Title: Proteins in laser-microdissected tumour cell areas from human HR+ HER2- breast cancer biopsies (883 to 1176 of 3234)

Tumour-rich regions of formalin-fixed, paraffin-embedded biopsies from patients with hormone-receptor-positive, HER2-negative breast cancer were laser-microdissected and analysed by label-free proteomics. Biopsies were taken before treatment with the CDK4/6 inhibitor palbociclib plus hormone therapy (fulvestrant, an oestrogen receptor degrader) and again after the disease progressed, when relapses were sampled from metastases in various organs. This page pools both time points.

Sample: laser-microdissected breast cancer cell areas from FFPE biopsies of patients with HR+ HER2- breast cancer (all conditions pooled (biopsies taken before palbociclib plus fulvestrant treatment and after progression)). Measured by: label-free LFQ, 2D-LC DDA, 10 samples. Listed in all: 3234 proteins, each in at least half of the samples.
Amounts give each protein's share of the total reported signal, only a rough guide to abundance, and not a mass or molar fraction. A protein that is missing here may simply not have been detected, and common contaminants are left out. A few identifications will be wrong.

rank	gene_name	name	abundance (ppm)
883	SKP1	S-phase kinase-associated protein 1	120
884	CNPY2	Protein canopy homolog 2	120
885	SCCPDH	Saccharopine dehydrogenase-like oxidoreductase	120
886	FSCN1	Fascin	120
887	ENAH	Protein enabled homolog	120
888	CRYZ	Quinone oxidoreductase	120
889	GFM1	Elongation factor G, mitochondrial	120
890	PSMD6	26S proteasome non-ATPase regulatory subunit 6	110
891	CORO1A	Coronin-1A	110
892	UBQLN1	Ubiquilin-1	110
893	RPS23	Small ribosomal subunit protein uS12	110
894	LIMA1	LIM domain and actin-binding protein 1	110
895	EIF3D	Eukaryotic translation initiation factor 3 subunit D	110
896	CORO1C	Coronin-1C	110
897	BANF1	Barrier-to-autointegration factor	110
898	ATP6V1B2	V-type proton ATPase subunit B, brain isoform	110
899	PITRM1	Presequence protease, mitochondrial	110
900	ERLIN2	Erlin-2	110
901	RPL35A	Large ribosomal subunit protein eL33	110
902	MX1	Interferon-induced GTP-binding protein Mx1	110
903	YWHAH	14-3-3 protein eta	110
904	TIMM50	Mitochondrial import inner membrane translocase subunit TIM50	110
905	STT3B	Dolichyl-diphosphooligosaccharide--protein glycosyltransferase subunit STT3B	110
906	ATL3	Atlastin-3	110
907	PML	Protein PML	110
908	TTLL12	Tubulin--tyrosine ligase-like protein 12	110
909	NDUFA9	NADH dehydrogenase [ubiquinone] 1 alpha subcomplex subunit 9, mitochondrial	110
910	PDAP1	28 kDa heat- and acid-stable phosphoprotein	110
911	AEBP1	Adipocyte enhancer-binding protein 1	110
912	ARFIP1	Arfaptin-1	110
913	NUP155	Nuclear pore complex protein Nup155	110
914	ALDH1A1	Aldehyde dehydrogenase 1A1	110
915	TSTD1	Thiosulfate:glutathione sulfurtransferase	110
916	AK1	Adenylate kinase isoenzyme 1	110
917	SSBP1	Single-stranded DNA-binding protein, mitochondrial	110
918	NSFL1C	NSFL1 cofactor p47	110
919	TSN	Translin	110
920	PRPS2	Ribose-phosphate pyrophosphokinase 2	110
921	NUBP2	Cytosolic Fe-S cluster assembly factor NUBP2	110
922	SNRNP70	U1 small nuclear ribonucleoprotein 70 kDa	110
923	PSMB2	Proteasome subunit beta type-2	110
924	S100A13	Protein S100-A13	110
925	PNP	Purine nucleoside phosphorylase	110
926	ITIH2	Inter-alpha-trypsin inhibitor heavy chain H2	110
927	RTRAF	RNA transcription, translation and transport factor protein	110
928	ACP1	Low molecular weight phosphotyrosine protein phosphatase	110
929	MAGED2	Melanoma-associated antigen D2	110
930	PRMT1	Protein arginine N-methyltransferase 1	110
931	RNF213	E3 ubiquitin-protein ligase RNF213	110
932	PPP1CA	Serine/threonine-protein phosphatase PP1-alpha catalytic subunit	110
933	PYCR1	Pyrroline-5-carboxylate reductase 1, mitochondrial	110
934	MOGS	Mannosyl-oligosaccharide glucosidase	100
935	ILK	Scaffold protein ILK	100
936	MTOR	Serine/threonine-protein kinase mTOR	100
937	ABCD3	ATP-binding cassette sub-family D member 3	100
938	ZYX	Zyxin	100
939	EHD1	EH domain-containing protein 1	100
940	ACTR1A	Alpha-centractin	100
941	CERS2	Ceramide synthase 2	100
942	PNPO	Pyridoxine-5'-phosphate oxidase	100
943	BZW1	eIF5-mimic protein 2	100
944	TCEA1	Transcription elongation factor A protein 1	100
945	ATP5PB	ATP synthase peripheral stalk subunit b, mitochondrial	100
946	ABCE1	ATP-binding cassette sub-family E member 1	100
947	ANP32B	Acidic leucine-rich nuclear phosphoprotein 32 family member B	100
948	ACBD3	Golgi resident protein GCP60	100
949	PRAMEF12/PRAMEF14/PRAMEF7/…	PRAME family member 12	100
950	NDUFA13	NADH dehydrogenase [ubiquinone] 1 alpha subcomplex subunit 13	100
951	STMN1	Stathmin	100
952	GSPT1	Eukaryotic peptide chain release factor GTP-binding subunit ERF3A	100
953	CAPRIN1	Caprin-1	100
954	DYNLL1	Dynein light chain 1, cytoplasmic	100
955	NAGK	N-acetyl-D-glucosamine kinase	100
956	EIF3G	Eukaryotic translation initiation factor 3 subunit G	100
957	PSMB6	Proteasome subunit beta type-6	100
958	PYCR3	Pyrroline-5-carboxylate reductase 3	100
959	PSMB5	Proteasome subunit beta type-5	100
960	RAB18	Ras-related protein Rab-18	100
961	BCAM	Basal cell adhesion molecule	100
962	DBN1	Drebrin	100
963	ATP5PF	ATP synthase peripheral stalk subunit F6, mitochondrial	100
964	CCDC6	Coiled-coil domain-containing protein 6	99
965	EML2	Echinoderm microtubule-associated protein-like 2	99
966	BUB3	Mitotic checkpoint protein BUB3	99
967	ARPC5	Actin-related protein 2/3 complex subunit 5	99
968	SEPTIN8	Septin-8	99
969	DDX46	Probable ATP-dependent RNA helicase DDX46	99
970	VAMP8	Vesicle-associated membrane protein 8	99
971	CACYBP	Calcyclin-binding protein	98
972	LAMA5	Laminin subunit alpha-5	98
973	USP14	Ubiquitin carboxyl-terminal hydrolase 14	98
974	CTBP2	C-terminal-binding protein 2	98
975	TRA2B	Transformer-2 protein homolog beta	98
976	DHRS7	Dehydrogenase/reductase SDR family member 7	98
977	LRRC47	Leucine-rich repeat-containing protein 47	98
978	TMEM205	Transmembrane protein 205	98
979	AIMP1	Aminoacyl tRNA synthase complex-interacting multifunctional protein 1	98
980	UBTF	Nucleolar transcription factor 1	97
981	SERPINF1	Pigment epithelium-derived factor	97
982	PCMT1	Protein-L-isoaspartate(D-aspartate) O-methyltransferase	97
983	PURA	Transcriptional activator protein Pur-alpha	97
984	ISG15	Ubiquitin-like protein ISG15	97
985	DAZAP1	DAZ-associated protein 1	97
986	TM9SF4	Transmembrane 9 superfamily member 4	97
987	USP7	Ubiquitin carboxyl-terminal hydrolase 7	96
988	VDAC3	Non-selective voltage-gated ion channel VDAC3	96
989	GET3	ATPase GET3	96
990	FARSA	Phenylalanine--tRNA ligase alpha subunit	95
991	HLA-A	HLA class I histocompatibility antigen, A alpha chain	95
992	DNAJB11	DnaJ homolog subfamily B member 11	95
993	TPT1	Translationally-controlled tumor protein	95
994	UBAP2L	Ubiquitin-associated protein 2-like	95
995	TMOD3	Tropomodulin-3	95
996	RPL26L1/RPL26	Ribosomal protein uL24-like	95
997	UBA2	SUMO-activating enzyme subunit 2	95
998	GLUL	Glutamine synthetase	94
999	HPRT1	Hypoxanthine-guanine phosphoribosyltransferase	94
1000	APCS	Serum amyloid P-component	94
1001	STOM	Stomatin	94
1002	APOE	Apolipoprotein E	94
1003	HLA-DRB1	HLA class II histocompatibility antigen, DRB1 beta chain	93
1004	RCN2	Reticulocalbin-2	93
1005	SLC12A2	Solute carrier family 12 member 2	93
1006	NUCB2	Nucleobindin-2	92
1007	ACIN1	Apoptotic chromatin condensation inducer in the nucleus	92
1008	RIGI	Antiviral innate immune response receptor RIG-I	92
1009	EFEMP1	EGF-containing fibulin-like extracellular matrix protein 1	92
1010	MYO1B	Unconventional myosin-Ib	92
1011	NAXE	NAD(P)H-hydrate epimerase	92
1012	NIPSNAP1	Protein NipSnap homolog 1	92
1013	SDHB	Succinate dehydrogenase [ubiquinone] iron-sulfur subunit, mitochondrial	92
1014	RMDN3	Regulator of microtubule dynamics protein 3	91
1015	MRPL12	Large ribosomal subunit protein bL12m	91
1016	CAD	Multifunctional protein CAD	91
1017	SMARCC2	SWI/SNF complex subunit SMARCC2	91
1018	LUC7L3	Luc7-like protein 3	91
1019	GRB2	Growth factor receptor-bound protein 2	91
1020	DEFA3/DEFA1	Neutrophil defensin 3	90
1021	SEL1L	Protein sel-1 homolog 1	90
1022	VPS26A	Vacuolar protein sorting-associated protein 26A	90
1023	OAS3	2'-5'-oligoadenylate synthase 3	90
1024	BOLA2	BolA-like protein 2	90
1025	AHSG	Alpha-2-HS-glycoprotein	90
1026	PGM2	Phosphopentomutase	90
1027	SUCLG1	Succinate--CoA ligase [ADP/GDP-forming] subunit alpha, mitochondrial	90
1028	SF3B6	Splicing factor 3B subunit 6	89
1029	SRP68	Signal recognition particle subunit SRP68	89
1030	SLC25A11	Mitochondrial 2-oxoglutarate/malate carrier protein	89
1031	SLIRP	SRA stem-loop-interacting RNA-binding protein, mitochondrial	88
1032	IGHM	Immunoglobulin heavy constant mu	88
1033	LSM2	U6 snRNA-associated Sm-like protein LSm2	88
1034	CROCC	Rootletin	88
1035	COPS4	COP9 signalosome complex subunit 4	88
1036	GFUS	GDP-L-fucose synthase	88
1037	SRSF10/SRSF12	Serine/arginine-rich splicing factor 10	87
1038	GALK1	Galactokinase	87
1039	EWSR1	RNA-binding protein EWS	87
1040	HEXB	Beta-hexosaminidase subunit beta	87
1041	ZNF207	BUB3-interacting and GLEBS motif-containing protein ZNF207	87
1042	PRXL2A	Peroxiredoxin-like 2A	87
1043	DDT/DDTL	D-dopachrome decarboxylase	87
1044	MYL9	Myosin regulatory light polypeptide 9	86
1045	LYPLA1	Acyl-protein thioesterase 1	86
1046	SRP9	Signal recognition particle 9 kDa protein	86
1047	SMARCA5	SWI/SNF-related matrix-associated actin-dependent regulator of chromatin subfamily A member 5	86
1048	HARS1	Histidine--tRNA ligase, cytoplasmic	86
1049	DDX21	Nucleolar RNA helicase 2	85
1050	DDX42	ATP-dependent RNA helicase DDX42	85
1051	PAFAH1B2	Platelet-activating factor acetylhydrolase IB subunit alpha2	85
1052	PDLIM7	PDZ and LIM domain protein 7	85
1053	RBM12	RNA-binding protein 12	85
1054	SAR1A	Small COPII coat GTPase SAR1A	85
1055	RPRD1B	Regulation of nuclear pre-mRNA domain-containing protein 1B	85
1056	ARPC5L	Actin-related protein 2/3 complex subunit 5-like protein	84
1057	EIF4E	Eukaryotic translation initiation factor 4E	84
1058	S100A16	Protein S100-A16	84
1059	TST	Thiosulfate sulfurtransferase	84
1060	SERPING1	Plasma protease C1 inhibitor	83
1061	MUC1	Mucin-1	83
1062	CA12	Carbonic anhydrase 12	83
1063	NME3	Nucleoside diphosphate kinase 3	83
1064	GUSB	Beta-glucuronidase	83
1065	SLC1A5	Neutral amino acid transporter B(0)	83
1066	NUDC	Nuclear migration protein nudC	83
1067	DARS2	Aspartate--tRNA ligase, mitochondrial	83
1068	STRAP	Serine-threonine kinase receptor-associated protein	83
1069	PSMD13	26S proteasome non-ATPase regulatory subunit 13	83
1070	F2	Prothrombin	82
1071	ARF6	ADP-ribosylation factor 6	82
1072	MYADM	Myeloid-associated differentiation marker	82
1073	SAMM50	Sorting and assembly machinery component 50 homolog	82
1074	HM13	Signal peptide peptidase	82
1075	ALDH4A1	Delta-1-pyrroline-5-carboxylate dehydrogenase, mitochondrial	82
1076	SF3A3	Splicing factor 3A subunit 3	82
1077	SLC25A1	Tricarboxylate transport protein, mitochondrial	82
1078	SURF4	Surfeit locus protein 4	81
1079	CAPS	Calcyphosin	81
1080	AHCYL1	S-adenosylhomocysteine hydrolase-like protein 1	81
1081	TFAM	Transcription factor A, mitochondrial	81
1082	RAB21	Ras-related protein Rab-21	81
1083	SCP2	Sterol carrier protein 2	81
1084	CNN2	Calponin-2	81
1085	ATP1B1	Sodium/potassium-transporting ATPase subunit beta-1	81
1086	PSMD12	26S proteasome non-ATPase regulatory subunit 12	81
1087	HRG	Histidine-rich glycoprotein	81
1088	SRP72	Signal recognition particle subunit SRP72	81
1089	FUBP3	Far upstream element-binding protein 3	81
1090	HIBADH	3-hydroxyisobutyrate dehydrogenase, mitochondrial	80
1091	RNPS1	RNA-binding protein with serine-rich domain 1	80
1092	LAMA4	Laminin subunit alpha-4	80
1093	HSPA2	Heat shock-related 70 kDa protein 2	80
1094	HLA-C	HLA class I histocompatibility antigen, C alpha chain	80
1095	HIBCH	3-hydroxyisobutyryl-CoA hydrolase, mitochondrial	80
1096	ACADM	Medium-chain specific acyl-CoA dehydrogenase, mitochondrial	80
1097	HDAC2	Histone deacetylase 2	80
1098	ALCAM	CD166 antigen	80
1099	ESYT2	Extended synaptotagmin-2	80
1100	ATP6V0D1	V-type proton ATPase subunit d 1	80
1101	ATP5ME	ATP synthase F(0) complex subunit e, mitochondrial	79
1102	ETHE1	Persulfide dioxygenase ETHE1, mitochondrial	79
1103	PTPN1	Tyrosine-protein phosphatase non-receptor type 1	79
1104	CD59	CD59 glycoprotein	79
1105	GSS	Glutathione synthetase	79
1106	TXNL1	Thioredoxin-like protein 1	79
1107	APOA4	Apolipoprotein A-IV	79
1108	DLAT	Dihydrolipoyllysine-residue acetyltransferase component of pyruvate dehydrogenase complex, mitochondrial	79
1109	MGST1	Microsomal glutathione S-transferase 1	78
1110	GNS	N-acetylglucosamine-6-sulfatase	78
1111	NAP1L4	Nucleosome assembly protein 1-like 4	78
1112	ADH5	Alcohol dehydrogenase class-3	78
1113	STOML2	Stomatin-like protein 2, mitochondrial	78
1114	EEA1	Early endosome antigen 1	78
1115	CD81	CD81 antigen	78
1116	NDUFA4	Cytochrome c oxidase subunit NDUFA4	78
1117	SNRPG/SNRPGP15	Small nuclear ribonucleoprotein G	78
1118	DYNC1LI1	Cytoplasmic dynein 1 light intermediate chain 1	77
1119	CDC42	Cell division control protein 42 homolog	77
1120	NPLOC4	Nuclear protein localization protein 4 homolog	77
1121	GPD1L	Glycerol-3-phosphate dehydrogenase 1-like protein	76
1122	H1-10	Histone H1.10	76
1123	THEM6	Protein THEM6	76
1124	SF1	Splicing factor 1	76
1125	DRG1	Developmentally-regulated GTP-binding protein 1	76
1126	TOMM22	Mitochondrial import receptor subunit TOM22 homolog	76
1127	EIF1/EIF1B	Eukaryotic translation initiation factor 1	76
1128	FLII	Protein flightless-1 homolog	75
1129	LUC7L2	Putative RNA-binding protein Luc7-like 2	75
1130	CDC5L	Cell division cycle 5-like protein	75
1131	UBE2I	SUMO-conjugating enzyme UBC9	75
1132	SEC23IP	SEC23-interacting protein	75
1133	STAU1	Double-stranded RNA-binding protein Staufen homolog 1	75
1134	LTBP1	Latent-transforming growth factor beta-binding protein 1	75
1135	SCAMP3	Secretory carrier-associated membrane protein 3	75
1136	CLTB	Clathrin light chain B	74
1137	GNB1	Guanine nucleotide-binding protein G(I)/G(S)/G(T) subunit beta-1	74
1138	AP2M1	AP-2 complex subunit mu	74
1139	EIF3H	Eukaryotic translation initiation factor 3 subunit H	74
1140	GLOD4	Glyoxalase domain-containing protein 4	74
1141	OSBP	Oxysterol-binding protein 1	73
1142	KCTD12	BTB/POZ domain-containing protein KCTD12	73
1143	PGAM5	Serine/threonine-protein phosphatase PGAM5, mitochondrial	73
1144	NDUFA5	NADH dehydrogenase [ubiquinone] 1 alpha subcomplex subunit 5	73
1145	U2AF1	Splicing factor U2AF 35 kDa subunit	73
1146	RHOT2	Mitochondrial Rho GTPase 2	73
1147	DNPH1	5-hydroxymethyl-dUMP N-hydrolase	73
1148	DPP3	Dipeptidyl peptidase 3	73
1149	PSME3	Proteasome activator complex subunit 3	73
1150	RAB8A	Ras-related protein Rab-8A	73
1151	VAPA	Vesicle-associated membrane protein-associated protein A	73
1152	GATD3	Glutamine amidotransferase-like class 1 domain-containing protein 3, mitochondrial	73
1153	AP3B1	AP-3 complex subunit beta-1	72
1154	DDAH2	Putative hydrolase DDAH2	72
1155	OPLAH	5-oxoprolinase	72
1156	ACSL1	Long-chain-fatty-acid--CoA ligase 1	72
1157	VBP1	Prefoldin subunit 3	72
1158	H2BC1	Histone H2B type 1-A	72
1159	ACAA1	3-ketoacyl-CoA thiolase, peroxisomal	72
1160	PSMD8	26S proteasome non-ATPase regulatory subunit 8	72
1161	BAG6	Large proline-rich protein BAG6	71
1162	GMPS	GMP synthase [glutamine-hydrolyzing]	71
1163	LAMB2	Laminin subunit beta-2	71
1164	ADIRF	Adipogenesis regulatory factor	71
1165	CD74	HLA class II histocompatibility antigen gamma chain	71
1166	AP1G1	AP-1 complex subunit gamma-1	71
1167	AP1M2	AP-1 complex subunit mu-2	71
1168	GART	Trifunctional purine biosynthetic protein adenosine-3	71
1169	ADSS2	Adenylosuccinate synthetase isozyme 2	71
1170	S100A14	Protein S100-A14	71
1171	CLTA	Clathrin light chain A	71
1172	PMM2	Phosphomannomutase 2	71
1173	CCDC124	Coiled-coil domain-containing protein 124	71
1174	CTBP1	C-terminal-binding protein 1	71
1175	BASP1	Brain acid soluble protein 1	70
1176	COPZ1	Coatomer subunit zeta-1	70